# Proteins in the nuclear extract of human HL-60 leukaemia cells treated with all-trans retinoic acid (1 to 264 of 1320)

HL-60 is a human acute myeloid leukaemia cell line that can be pushed toward mature myeloid cells by all-trans retinoic acid (ATRA), a vitamin A derivative that acts through nuclear retinoic acid receptors. Here the cells were exposed to 0.1 µM ATRA for 48 hours, a differentiating dose. They were then broken open in a mild detergent buffer, and the pelleted nuclei were extracted with high salt and NP-40 to give a soluble nuclear protein fraction.

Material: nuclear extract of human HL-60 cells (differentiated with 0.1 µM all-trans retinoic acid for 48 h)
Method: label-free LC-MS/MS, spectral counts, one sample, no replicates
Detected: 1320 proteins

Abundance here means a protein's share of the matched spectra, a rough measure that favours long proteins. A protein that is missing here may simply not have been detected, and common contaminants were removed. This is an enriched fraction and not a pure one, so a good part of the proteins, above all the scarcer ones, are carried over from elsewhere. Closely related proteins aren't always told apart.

| rank | symbol | description | share (%) | annotated in |
| --- | --- | --- | --- | --- |
| 1 | ACTG1 | Actin, cytoplasmic 2 | 0.77 | cytoplasm and cytoskeleton |
| 2 | TPR | Nucleoprotein TPR | 0.58 | nucleus and nuclear pore complex |
| 3 | RANBP2 | E3 SUMO-protein ligase RanBP2 | 0.57 | nucleus and nuclear pore complex |
| 4 | DHX9 | ATP-dependent RNA helicase A | 0.49 | nucleus and nucleoplasm |
| 5 | SNRNP200 | U5 small nuclear ribonucleoprotein 200 kDa helicase | 0.47 | nucleus |
| 6 | NUMA1 | Nuclear mitotic apparatus protein 1 | 0.43 | nucleus and nucleoplasm |
| 7 | HNRNPA1 | Heterogeneous nuclear ribonucleoprotein A1 | 0.43 | nucleus and cytoplasm |
| 8 | ACTN4 | Alpha-actinin-4 | 0.42 | nucleus and cytoplasm |
| 9 | PARP1 | Poly [ADP-ribose] polymerase 1 | 0.41 | chromosome and nucleus |
| 10 | CORO1A | Coronin-1A | 0.4 | cytoplasm and cytoskeleton |
| 11 | ILF3 | Interleukin enhancer-binding factor 3 | 0.39 | nucleus and nucleolus |
| 12 | DDX21 | Nucleolar RNA helicase 2 | 0.38 | nucleus and nucleolus |
| 13 | HNRNPA2B1 | Heterogeneous nuclear ribonucleoproteins A2/B1 | 0.38 | nucleus and nucleoplasm |
| 14 | HNRNPK | Heterogeneous nuclear ribonucleoprotein K | 0.36 | cytoplasm and nucleus |
| 15 | SND1 | Staphylococcal nuclease domain-containing protein 1 | 0.36 | cytoplasm and nucleus |
| 16 | SYNCRIP | Heterogeneous nuclear ribonucleoprotein Q | 0.36 | cytoplasm and microsome |
| 17 | MYH9 | Myosin-9 | 0.36 | cytoplasm and cytoskeleton |
| 18 | MYO1G | Unconventional myosin-Ig | 0.36 | cell membrane and cell projection |
| 19 | TOP2B | DNA topoisomerase 2-beta | 0.34 | nucleus and nucleolus |
| 20 | PRPF8 | Pre-mRNA-processing-splicing factor 8 | 0.34 | nucleus |
| 21 | HNRNPH1 | Heterogeneous nuclear ribonucleoprotein H | 0.34 | nucleus and nucleoplasm |
| 22 | DDX17 | Probable ATP-dependent RNA helicase DDX17 | 0.34 | nucleus and nucleolus |
| 23 | NCL | Nucleolin | 0.34 | nucleus and nucleolus |
| 24 | CLTC | Clathrin heavy chain 1 | 0.33 | cytoplasmic vesicle membrane and membrane |
| 25 | LMNB1 | Lamin-B1 | 0.33 | nucleus |
| 26 | HSPA8 | Heat shock cognate 71 kDa protein | 0.32 | cytoplasm and melanosome |
| 27 | H4C1 | Histone H4 | 0.32 | nucleus and chromosome |
| 28 | MCM4 | DNA replication licensing factor MCM4 | 0.32 | nucleus and chromosome |
| 29 | MATR3 | Matrin-3 | 0.32 | nucleus |
| 30 | SF3B3 | Splicing factor 3B subunit 3 | 0.32 | nucleus |
| 31 | MCM7 | DNA replication licensing factor MCM7 | 0.31 | nucleus and chromosome |
| 32 | HNRNPU | Heterogeneous nuclear ribonucleoprotein U | 0.31 | nucleus and chromosome |
| 33 | EEF2 | Elongation factor 2 | 0.31 | cytoplasm and nucleus |
| 34 | XRCC6 | X-ray repair cross-complementing protein 6 | 0.3 | nucleus and chromosome |
| 35 | VCP | Transitional endoplasmic reticulum ATPase | 0.29 | cytoplasm and cytosol |
| 36 | VIM | Vimentin | 0.28 | cytoplasm and cytoskeleton |
| 37 | HNRNPM | Heterogeneous nuclear ribonucleoprotein M | 0.28 | nucleus and nucleolus |
| 38 | TUBB | Tubulin beta chain | 0.28 | cytoplasm and cytoskeleton |
| 39 | HSP90AA1 | Heat shock protein HSP 90-alpha | 0.28 | nucleus and cytoplasm |
| 40 | DDX46 | Probable ATP-dependent RNA helicase DDX46 | 0.27 | nucleus and cajal body |
| 41 | SPTAN1 | Spectrin alpha chain, non-erythrocytic 1 | 0.27 | cytoplasm and cytoskeleton |
| 42 | PRKDC | DNA-dependent protein kinase catalytic subunit | 0.27 | nucleus and nucleolus |
| 43 | SF3B1 | Splicing factor 3B subunit 1 | 0.27 | nucleus |
| 44 | ADAR | Double-stranded RNA-specific adenosine deaminase | 0.27 | cytoplasm and nucleus |
| 45 | MCM3 | DNA replication licensing factor MCM3 | 0.26 | nucleus and chromosome |
| 46 | PDCD11 | Protein RRP5 homolog | 0.26 | nucleus and nucleolus |
| 47 | DDX5 | Probable ATP-dependent RNA helicase DDX5 | 0.26 | nucleus and nucleolus |
| 48 | PA2G4 | Proliferation-associated protein 2G4 | 0.26 | cytoplasm and nucleus |
| 49 | MCM2 | DNA replication licensing factor MCM2 | 0.25 | nucleus and chromosome |
| 50 | SF3B2 | Splicing factor 3B subunit 2 | 0.25 | nucleus |
| 51 | SF3A1 | Splicing factor 3A subunit 1 | 0.25 | nucleus |
| 52 | EPRS1 | Bifunctional glutamate/proline--tRNA ligase | 0.25 | cytoplasm and cytosol |
| 53 | SRSF1 | Serine/arginine-rich splicing factor 1 | 0.25 | cytoplasm and nucleus |
| 54 | LSP1 | Lymphocyte-specific protein 1 | 0.24 | cell membrane |
| 55 | CDC5L | Cell division cycle 5-like protein | 0.24 | nucleus and cytoplasm |
| 56 | MKI67 | Proliferation marker protein Ki-67 | 0.24 | chromosome and nucleus |
| 57 | ENO1 | Alpha-enolase | 0.23 | cytoplasm and cell membrane |
| 58 | SUPT6H | Transcription elongation factor SPT6 | 0.23 | nucleus |
| 59 | SMCHD1 | Structural maintenance of chromosomes flexible hinge domain-containing protein 1 | 0.23 | chromosome |
| 60 | HNRNPA3 | Heterogeneous nuclear ribonucleoprotein A3 | 0.23 | nucleus |
| 61 | SPTBN1 | Spectrin beta chain, non-erythrocytic 1 | 0.23 | cytoplasm and cytoskeleton |
| 62 | MCM6 | DNA replication licensing factor MCM6 | 0.23 | nucleus and chromosome |
| 63 | PKM | Pyruvate kinase PKM | 0.23 | cytoplasm and nucleus |
| 64 | SRRT | Serrate RNA effector molecule homolog | 0.22 | nucleus and nucleoplasm |
| 65 | RPL4 | Large ribosomal subunit protein uL4 | 0.22 | cytoplasm |
| 66 | VDAC1 | Non-selective voltage-gated ion channel VDAC1 | 0.22 | mitochondrion and cell membrane |
| 67 | TUBA1A | Tubulin alpha-1A chain | 0.22 | cytoplasm and cytoskeleton |
| 68 | PTBP1 | Polypyrimidine tract-binding protein 1 | 0.22 | nucleus |
| 69 | LCP1 | Plastin-2 | 0.22 | cytoplasm and cytoskeleton |
| 70 | SFPQ | Splicing factor, proline- and glutamine-rich | 0.21 | nucleus and cytoplasm |
| 71 | DDX3X | ATP-dependent RNA helicase DDX3X | 0.21 | cell membrane and nucleus |
| 72 | EEF1A1 | Elongation factor 1-alpha 1 | 0.21 | cytoplasm and nucleus |
| 73 | HNRNPR | Heterogeneous nuclear ribonucleoprotein R | 0.21 | nucleus and microsome |
| 74 | CFL1 | Cofilin-1 | 0.21 | nucleus and cytoplasm |
| 75 | XRCC5 | X-ray repair cross-complementing protein 5 | 0.21 | nucleus and nucleolus |
| 76 | MCM5 | DNA replication licensing factor MCM5 | 0.21 | nucleus and chromosome |
| 77 | LMNA | Prelamin-A/C | 0.21 | nucleus and nucleoplasm |
| 78 | FLNA | Filamin-A | 0.21 | cytoplasm and cell cortex |
| 79 | EFTUD2 | 116 kDa U5 small nuclear ribonucleoprotein component | 0.21 | nucleus |
| 80 | HNRNPUL2 | Heterogeneous nuclear ribonucleoprotein U-like protein 2 | 0.21 | nucleus |
| 81 | SRRM2 | Serine/arginine repetitive matrix protein 2 | 0.2 | nucleus |
| 82 | LRPPRC | Leucine-rich PPR motif-containing protein, mitochondrial | 0.2 | mitochondrion and nucleus |
| 83 | ACIN1 | Apoptotic chromatin condensation inducer in the nucleus | 0.2 | nucleus and nucleoplasm |
| 84 | CHD4 | Chromodomain-helicase-DNA-binding protein 4 | 0.2 | nucleus and cytoplasm |
| 85 | NPM1 | Nucleophosmin | 0.2 | nucleus and nucleolus |
| 86 | LYAR | Cell growth-regulating nucleolar protein | 0.2 | nucleus and nucleolus |
| 87 | DDX39B | Spliceosome RNA helicase DDX39B | 0.19 | nucleus and cytoplasm |
| 88 | PRPF19 | Pre-mRNA-processing factor 19 | 0.19 | nucleus and nucleoplasm |
| 89 | TOP1 | DNA topoisomerase 1 | 0.19 | nucleus and nucleolus |
| 90 | HSPA5 | Endoplasmic reticulum chaperone BiP | 0.19 | endoplasmic reticulum and melanosome |
| 91 | SMARCA5 | SWI/SNF-related matrix-associated actin-dependent regulator of chromatin subfamily A member 5 | 0.19 | nucleus and chromosome |
| 92 | WDR1 | WD repeat-containing protein 1 | 0.19 | cytoplasm and cytoskeleton |
| 93 | NONO | Non-POU domain-containing octamer-binding protein | 0.19 | nucleus and nucleolus |
| 94 | SMC1A | Structural maintenance of chromosomes protein 1A | 0.19 | nucleus and chromosome |
| 95 | DDX1 | ATP-dependent RNA helicase DDX1 | 0.19 | nucleus and cytoplasm |
| 96 | ATAD3A | ATPase family AAA domain-containing protein 3A | 0.19 | mitochondrion |
| 97 | TRIM28 | Transcription intermediary factor 1-beta | 0.19 | nucleus |
| 98 | RRP12 | RRP12-like protein | 0.19 | nucleus and nucleolus |
| 99 | UQCRC1 | Cytochrome b-c1 complex subunit 1, mitochondrial | 0.19 | mitochondrion |
| 100 | PRPF3 | U4/U6 small nuclear ribonucleoprotein Prp3 | 0.19 | nucleus |
| 101 | RPS3A | Small ribosomal subunit protein eS1 | 0.18 | cytoplasm and nucleus |
| 102 | RACK1 | Small ribosomal subunit protein RACK1 | 0.18 | cell membrane and cytoplasm |
| 103 | RPS8 | Small ribosomal subunit protein eS8 | 0.18 | cytoplasm and membrane |
| 104 | RCC2 | Protein RCC2 | 0.18 | nucleus and nucleolus |
| 105 | HNRNPL | Heterogeneous nuclear ribonucleoprotein L | 0.18 | nucleus and nucleoplasm |
| 106 | HSP90AB1 | Heat shock protein HSP 90-beta | 0.18 | cytoplasm and melanosome |
| 107 | HSPD1 | 60 kDa heat shock protein, mitochondrial | 0.18 | mitochondrion |
| 108 | PABPC1 | Polyadenylate-binding protein 1 | 0.17 | cytoplasm and stress granule |
| 109 | POLR2A | DNA-directed RNA polymerase II subunit RPB1 | 0.17 | nucleus and cytoplasm |
| 110 | NOP58 | Nucleolar protein 58 | 0.17 | nucleus and nucleolus |
| 111 | HNRNPC | Heterogeneous nuclear ribonucleoproteins C1/C2 | 0.17 | nucleus |
| 112 | GAPDH | Glyceraldehyde-3-phosphate dehydrogenase | 0.17 | cytoplasm and cytosol |
| 113 | PRPF4 | U4/U6 small nuclear ribonucleoprotein Prp4 | 0.17 | nucleus |
| 114 | GNAI2 | Guanine nucleotide-binding protein G(i) subunit alpha-2 | 0.17 | cytoplasm and cytoskeleton |
| 115 | G3BP1 | Ras GTPase-activating protein-binding protein 1 | 0.16 | cytoplasm and cytosol |
| 116 | DDX18 | ATP-dependent RNA helicase DDX18 | 0.16 | nucleus and nucleolus |
| 117 | SON | Protein SON | 0.16 | nucleus |
| 118 | SUPT16H | FACT complex subunit SPT16 | 0.16 | nucleus and chromosome |
| 119 | NAT10 | RNA cytidine acetyltransferase | 0.16 | nucleus and nucleolus |
| 120 | TKT | Transketolase | 0.16 |  |
| 121 | MTA2 | Metastasis-associated protein MTA2 | 0.16 | nucleus |
| 122 | EIF4A1 | Eukaryotic initiation factor 4A-I | 0.16 | cytoplasm and perinuclear region |
| 123 | SUPT5H | Transcription elongation factor SPT5 | 0.16 | nucleus |
| 124 | HSD17B4 | Peroxisomal multifunctional enzyme type 2 | 0.16 | peroxisome |
| 125 | SF3A3 | Splicing factor 3A subunit 3 | 0.16 | nucleus |
| 126 | RPS3 | Small ribosomal subunit protein uS3 | 0.16 | cytoplasm and nucleus |
| 127 | NUP214 | Nuclear pore complex protein Nup214 | 0.16 | nucleus and nuclear pore complex |
| 128 | RANGAP1 | Ran GTPase-activating protein 1 | 0.16 | cytoplasm and nucleus |
| 129 | DDX42 | ATP-dependent RNA helicase DDX42 | 0.16 | cytoplasm and nucleus |
| 130 | HMGB1 | High mobility group protein B1 | 0.16 | nucleus and chromosome |
| 131 | RUVBL2 | RuvB-like 2 | 0.16 | nucleus and nucleoplasm |
| 132 | NOP2 | 28S rRNA (cytosine(4447)-C(5))-methyltransferase | 0.16 | nucleus and nucleolus |
| 133 | VDAC2 | Non-selective voltage-gated ion channel VDAC2 | 0.16 | mitochondrion and membrane |
| 134 | ACTR3 | Actin-related protein 3 | 0.16 | cytoplasm and cytoskeleton |
| 135 | FBL | rRNA 2'-O-methyltransferase fibrillarin | 0.16 | nucleus and nucleolus |
| 136 | DHX15 | ATP-dependent RNA helicase DHX15 | 0.15 | nucleus and nucleolus |
| 137 | HSPA9 | Stress-70 protein, mitochondrial | 0.15 | mitochondrion and nucleus |
| 138 | HDLBP | Vigilin | 0.15 | cytoplasm and nucleus |
| 139 | CCAR1 | Cell division cycle and apoptosis regulator protein 1 | 0.15 | cytoplasm and perinuclear region |
| 140 | BAZ1B | Tyrosine-protein kinase BAZ1B | 0.15 | nucleus |
| 141 | RRP1B | Ribosomal RNA processing protein 1 homolog B | 0.15 | nucleus and nucleolus |
| 142 | H3C1 | Histone H3.1 | 0.15 | nucleus and chromosome |
| 143 | EIF4G1 | Eukaryotic translation initiation factor 4 gamma 1 | 0.15 | cytoplasm and nucleus |
| 144 | H2AC11 | Histone H2A type 1 | 0.15 | nucleus and chromosome |
| 145 | SMC3 | Structural maintenance of chromosomes protein 3 | 0.15 | nucleus and chromosome |
| 146 | PRPF6 | Pre-mRNA-processing factor 6 | 0.15 | nucleus and nucleoplasm |
| 147 | RBM39 | RNA-binding protein 39 | 0.15 | nucleus |
| 148 | TP53BP1 | TP53-binding protein 1 | 0.14 | nucleus and chromosome |
| 149 | MTREX | Exosome RNA helicase MTR4 | 0.14 | nucleus and nucleoplasm |
| 150 | HNRNPF | Heterogeneous nuclear ribonucleoprotein F | 0.14 | nucleus and nucleoplasm |
| 151 | EIF3A | Eukaryotic translation initiation factor 3 subunit A | 0.14 | cytoplasm |
| 152 | RPS4X | Small ribosomal subunit protein eS4, X isoform | 0.14 | cytoplasm and nucleus |
| 153 | RUVBL1 | RuvB-like 1 | 0.14 | nucleus and nucleoplasm |
| 154 | MSN | Moesin | 0.14 | cell membrane and cytoplasm |
| 155 | HCFC1 | Host cell factor 1 | 0.14 | cytoplasm and nucleus |
| 156 | RPL7 | Large ribosomal subunit protein uL30 | 0.14 | cytoplasm |
| 157 | IGF2BP1 | Insulin-like growth factor 2 mRNA-binding protein 1 | 0.14 | nucleus and cytoplasm |
| 158 | RTCB | RNA-splicing ligase RtcB homolog | 0.14 | nucleus and cytoplasm |
| 159 | NUP210 | Nuclear pore membrane glycoprotein 210 | 0.14 | nucleus and nuclear pore complex |
| 160 | SNRPD3 | Small nuclear ribonucleoprotein Sm D3 | 0.14 | cytoplasm and cytosol |
| 161 | RPSA | Small ribosomal subunit protein uS2 | 0.14 | cell membrane and cytoplasm |
| 162 | HCLS1 | Hematopoietic lineage cell-specific protein | 0.14 | membrane and cytoplasm |
| 163 | SNRPA1 | U2 small nuclear ribonucleoprotein A' | 0.14 | nucleus |
| 164 | PDIA3 | Protein disulfide-isomerase A3 | 0.14 | endoplasmic reticulum and melanosome |
| 165 | DKC1 | H/ACA ribonucleoprotein complex subunit DKC1 | 0.14 | nucleus and nucleolus |
| 166 | H2BC12 | Histone H2B type 1-K | 0.14 | nucleus and chromosome |
| 167 | CCT2 | T-complex protein 1 subunit beta | 0.14 | cytoplasm |
| 168 | TOP2A | DNA topoisomerase 2-alpha | 0.14 | cytoplasm and nucleus |
| 169 | DDX23 | Probable ATP-dependent RNA helicase DDX23 | 0.14 | nucleus and chromosome |
| 170 | NUP54 | Nucleoporin p54 | 0.14 | nucleus and nuclear pore complex |
| 171 | TMPO | Lamina-associated polypeptide 2, isoform alpha | 0.14 | nucleus and chromosome |
| 172 | SART1 | U4/U6.U5 tri-snRNP-associated protein 1 | 0.14 | nucleus |
| 173 | QARS1 | Glutamine--tRNA ligase | 0.14 | cytoplasm and cytosol |
| 174 | NUP98 | Nuclear pore complex protein Nup98-Nup96 | 0.14 | nucleus and nuclear pore complex |
| 175 | BCLAF1 | Bcl-2-associated transcription factor 1 | 0.14 | cytoplasm and nucleus |
| 176 | NUP153 | Nuclear pore complex protein Nup153 | 0.13 | nucleus and nuclear pore complex |
| 177 | UPF1 | Regulator of nonsense transcripts 1 | 0.13 | cytoplasm and p-body |
| 178 | RBM28 | RNA-binding protein 28 | 0.13 | nucleus and nucleolus |
| 179 | RPL3 | Large ribosomal subunit protein uL3 | 0.13 | nucleus and nucleolus |
| 180 | HNRNPDL | Heterogeneous nuclear ribonucleoprotein D-like | 0.13 | nucleus and cytoplasm |
| 181 | PRPF40A | Pre-mRNA-processing factor 40 homolog A | 0.13 | nucleus |
| 182 | RCC1 | Regulator of chromosome condensation | 0.13 | nucleus and chromosome |
| 183 | SSB | Lupus La protein | 0.13 | nucleus |
| 184 | RBM25 | RNA-binding protein 25 | 0.13 | nucleus and cytoplasm |
| 185 | IMMT | MICOS complex subunit MIC60 | 0.13 | mitochondrion |
| 186 | RPLP0 | Large ribosomal subunit protein uL10 | 0.12 | nucleus and cytoplasm |
| 187 | CTNNBL1 | Beta-catenin-like protein 1 | 0.12 | nucleus and cytoplasm |
| 188 | RPN1 | Dolichyl-diphosphooligosaccharide--protein glycosyltransferase subunit 1 | 0.12 | endoplasmic reticulum and melanosome |
| 189 | SNRNP70 | U1 small nuclear ribonucleoprotein 70 kDa | 0.12 | nucleus and nucleoplasm |
| 190 | PUM3 | Pumilio homolog 3 | 0.12 | nucleus and nucleolus |
| 191 | MDN1 | Midasin | 0.12 | nucleus and nucleolus |
| 192 | CCT8 | T-complex protein 1 subunit theta | 0.12 | cytoplasm and cytoskeleton |
| 193 | ACLY | ATP-citrate synthase | 0.12 | cytoplasm and cytosol |
| 194 | ZCCHC8 | Zinc finger CCHC domain-containing protein 8 | 0.12 | nucleus and nucleoplasm |
| 195 | H1-4 | Histone H1.4 | 0.12 | nucleus and chromosome |
| 196 | ZFR | Zinc finger RNA-binding protein | 0.12 | nucleus and cytoplasm |
| 197 | UTP14A | U3 small nucleolar RNA-associated protein 14 homolog A | 0.12 | nucleus and nucleolus |
| 198 | RPL7A | Large ribosomal subunit protein eL8 | 0.12 | cytoplasm |
| 199 | PTPN6 | Tyrosine-protein phosphatase non-receptor type 6 | 0.12 | cytoplasm and nucleus |
| 200 | ARHGEF2 | Rho guanine nucleotide exchange factor 2 | 0.12 | cytoplasm and cytoskeleton |
| 201 | KHSRP | Far upstream element-binding protein 2 | 0.12 | nucleus and cytoplasm |
| 202 | HNRNPUL1 | Heterogeneous nuclear ribonucleoprotein U-like protein 1 | 0.12 | nucleus |
| 203 | RPS6 | Small ribosomal subunit protein eS6 | 0.12 | cytoplasm and nucleus |
| 204 | RPL17 | Large ribosomal subunit protein uL22 | 0.12 | cytoplasm |
| 205 | PHB1 | Prohibitin 1 | 0.12 | mitochondrion and nucleus |
| 206 | NOLC1 | Nucleolar and coiled-body phosphoprotein 1 | 0.12 | nucleus and nucleolus |
| 207 | RPL8 | Large ribosomal subunit protein uL2 | 0.12 | cytoplasm |
| 208 | RBMX | RNA-binding motif protein, X chromosome | 0.12 | nucleus |
| 209 | THRAP3 | Thyroid hormone receptor-associated protein 3 | 0.12 | nucleus and nucleoplasm |
| 210 | RPS13 | Small ribosomal subunit protein uS15 | 0.12 | cytoplasm and nucleus |
| 211 | RPS10 | Small ribosomal subunit protein eS10 | 0.12 | cytoplasm and nucleus |
| 212 | RPLP2 | Large ribosomal subunit protein P2 | 0.12 |  |
| 213 | PCBP1 | Poly(rC)-binding protein 1 | 0.12 | nucleus and cytoplasm |
| 214 | TLN1 | Talin-1 | 0.12 | cell projection and ruffle membrane |
| 215 | PML | Protein PML | 0.12 | nucleus and nucleoplasm |
| 216 | ELAVL1 | ELAV-like protein 1 | 0.12 | cytoplasm and nucleus |
| 217 | KPNB1 | Importin subunit beta-1 | 0.12 | cytoplasm and nucleus |
| 218 | RARS1 | Arginine--tRNA ligase, cytoplasmic | 0.12 | cytoplasm and cytosol |
| 219 | NCF1B | Putative neutrophil cytosol factor 1B | 0.12 | cytoplasm |
| 220 | ALDOA | Fructose-bisphosphate aldolase A | 0.11 | cytoplasm and myofibril |
| 221 | MPO | Myeloperoxidase | 0.11 | lysosome |
| 222 | HTATSF1 | 17S U2 SnRNP complex component HTATSF1 | 0.11 | nucleus and chromosome |
| 223 | SSRP1 | FACT complex subunit SSRP1 | 0.11 | nucleus and nucleolus |
| 224 | NOP56 | Nucleolar protein 56 | 0.11 | nucleus and nucleolus |
| 225 | TPI1 | Triosephosphate isomerase | 0.11 | cytoplasm |
| 226 | PPIA | Peptidyl-prolyl cis-trans isomerase A | 0.11 | cytoplasm and secreted |
| 227 | NUP133 | Nuclear pore complex protein Nup133 | 0.11 | nucleus and nuclear pore complex |
| 228 | HNRNPLL | Heterogeneous nuclear ribonucleoprotein L-like | 0.11 |  |
| 229 | RPL5 | Large ribosomal subunit protein uL18 | 0.11 | cytoplasm and nucleus |
| 230 | TCERG1 | Transcription elongation regulator 1 | 0.11 | nucleus |
| 231 | ALYREF | THO complex subunit 4 | 0.11 | nucleus and cytoplasm |
| 232 | EIF3D | Eukaryotic translation initiation factor 3 subunit D | 0.11 | cytoplasm |
| 233 | SNRPD2 | Small nuclear ribonucleoprotein Sm D2 | 0.11 | cytoplasm and cytosol |
| 234 | SRP72 | Signal recognition particle subunit SRP72 | 0.11 | cytoplasm and endoplasmic reticulum |
| 235 | SLC25A5 | ADP/ATP translocase 2 | 0.11 | mitochondrion and membrane |
| 236 | PPIB | Peptidyl-prolyl cis-trans isomerase B | 0.11 | virion and endoplasmic reticulum |
| 237 | PNPT1 | Polyribonucleotide nucleotidyltransferase 1, mitochondrial | 0.11 | cytoplasm and mitochondrion |
| 238 | NOL6 | Nucleolar protein 6 | 0.11 | nucleus and nucleolus |
| 239 | TRA2B | Transformer-2 protein homolog beta | 0.11 | nucleus |
| 240 | MACROH2A1 | Core histone macro-H2A.1 | 0.11 | nucleus and chromosome |
| 241 | FUS | RNA-binding protein FUS | 0.11 | nucleus |
| 242 | RBBP4 | Histone-binding protein RBBP4 | 0.11 | nucleus and chromosome |
| 243 | SNRNP40 | U5 small nuclear ribonucleoprotein 40 kDa protein | 0.11 | nucleus |
| 244 | CALM1 | Calmodulin | 0.11 |  |
| 245 | PBRM1 | Protein polybromo-1 | 0.1 | nucleus |
| 246 | BMS1 | Ribosome biogenesis protein BMS1 homolog | 0.1 | nucleus and nucleolus |
| 247 | CALR | Calreticulin | 0.1 | endoplasmic reticulum and cytoplasm |
| 248 | CEBPZ | CCAAT/enhancer-binding protein zeta | 0.1 | nucleus |
| 249 | RPS27A | Ubiquitin-ribosomal protein eS31 fusion protein | 0.1 | cytoplasm and nucleus |
| 250 | CBX1 | Chromobox protein homolog 1 | 0.1 | nucleus |
| 251 | CLIC1 | Chloride intracellular channel protein 1 | 0.1 | nucleus and cytoplasm |
| 252 | RPS16 | Small ribosomal subunit protein uS9 | 0.1 | cytoplasm and nucleus |
| 253 | RPL23 | Large ribosomal subunit protein uL14 | 0.1 | cytoplasm |
| 254 | BASP1 | Brain acid soluble protein 1 | 0.1 | cell membrane and cell projection |
| 255 | RBM4 | RNA-binding protein 4 | 0.1 | nucleus and nucleolus |
| 256 | GNL3 | Guanine nucleotide-binding protein-like 3 | 0.1 | nucleus and nucleolus |
| 257 | HNRNPD | Heterogeneous nuclear ribonucleoprotein D0 | 0.1 | nucleus and cytoplasm |
| 258 | RPS17 | Small ribosomal subunit protein eS17 | 0.1 | cytoplasm and nucleus |
| 259 | LGALS1 | Galectin-1 | 0.1 | secreted and extracellular space |
| 260 | ARHGDIB | Rho GDP-dissociation inhibitor 2 | 0.1 | cytoplasm and cytosol |
| 261 | RBM14 | RNA-binding protein 14 | 0.1 | nucleus and nucleolus |
| 262 | CAPRIN1 | Caprin-1 | 0.1 | cytoplasm and cytoplasmic ribonucleoprotein granule |
| 263 | RPS2 | Small ribosomal subunit protein uS5 | 0.1 | cytoplasm and nucleus |
| 264 | PGK1 | Phosphoglycerate kinase 1 | 0.1 | cytoplasm and cytosol |

Nuclear pore components (TPR, RANBP2), spliceosome proteins (SNRNP200, PRPF8, SF3B subunits), hnRNPs and the MCM replication helicase subunits rank near the top, which fits a nuclear extract. Counting spectra favours large proteins, so big polypeptides such as TPR, RANBP2 and PRKDC may rank higher than their molar amounts warrant. Cytoskeletal proteins such as actin, myosin-9, alpha-actinin-4 and vimentin are also prominent, a reminder that this salt-extracted fraction is crude rather than purely nucleoplasmic.